PP_4898 – tRNA threonylcarbamoyladenosine biosynthesis protein TsaE, Pseudomonas putida [Q88DC9]

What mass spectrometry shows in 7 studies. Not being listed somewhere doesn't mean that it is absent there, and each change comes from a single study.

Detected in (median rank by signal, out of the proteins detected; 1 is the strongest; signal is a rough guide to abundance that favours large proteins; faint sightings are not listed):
cultured cells | #560 of 1800 (7 studies, 500 to 1000)

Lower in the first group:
acetate vs glucose as carbon source [Pseudomonas putida KT2440 wild-type strain cultures]: 17-fold (n=3)
glucose with acetate vs glucose alone [Pseudomonas putida KT2440 wild-type strain cultures]: 2.2-fold (n=3)
acetate-evolved clone vs parental strain, both grown in 100 mM acetate [genome-reduced Pseudomonas putida KT2440 SEM1.4 cells grown on acetate minimal medium]: 4.4-fold (n=4)
gacA E197K and fabB L77P double mutant vs parental strain, both grown in 100 mM acetate [genome-reduced Pseudomonas putida KT2440 SEM1.4 cells grown on acetate minimal medium]: 4.9-fold (n=4)